## Ferroxidase (FET34) in Candida albicans

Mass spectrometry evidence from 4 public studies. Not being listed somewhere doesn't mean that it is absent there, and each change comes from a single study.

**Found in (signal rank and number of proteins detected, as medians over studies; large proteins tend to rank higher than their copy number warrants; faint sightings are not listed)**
bone marrow-derived macrophages (Mus musculus with Candida albicans) | rank 1000 of 9300 (1 study)
cultured cells | rank 650 of 3600 (3 studies, 450 to 760)

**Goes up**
Lee medium vs YNB minimal medium [Candida albicans SC5314 cells]: 4.7× (n=4)